ZSWIM1 Zinc finger SWIM domain-containing protein 1, Homo sapiens

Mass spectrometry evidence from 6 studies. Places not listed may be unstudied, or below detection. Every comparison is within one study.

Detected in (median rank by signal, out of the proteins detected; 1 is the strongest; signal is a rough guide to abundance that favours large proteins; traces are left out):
- leukemic stem/progenitor cells	no. 3500 of 7800 (1 study)
- mobilized peripheral blood CD34+ cells	no. 3900 of 8300 (1 study)
- germinal vesicle oocytes	no. 3700 of 6000 (1 study)
- LNCaP cells	no. 6100 of 8800 (1 study)

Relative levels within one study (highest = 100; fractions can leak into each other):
- HCC1419 cells 100, MCF7 cells 84, MDA-MB-157 cells 80, HCC38 cells 78, down to CAL-51 cells 48

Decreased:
- day 2 vs day 0 of neuronal differentiation — H9 human embryonic stem cells differentiating into induced neurons by NGN2 induction — 1.5× (n=2)
- day 4 vs day 0 of neuronal differentiation — H9 human embryonic stem cells differentiating into induced neurons by NGN2 induction — 1.6× (n=2)
- day 6 vs day 0 of neuronal differentiation — H9 human embryonic stem cells differentiating into induced neurons by NGN2 induction — 1.7× (n=2)
- day 8 vs day 0 of neuronal differentiation — H9 human embryonic stem cells differentiating into induced neurons by NGN2 induction — 1.7× (n=2); this study has 2 more such comparisons
- 2% DMSO vs N2B27 medium without DMSO — human naive pluripotent stem cells differentiated in 2D culture toward trophectoderm — 1.7×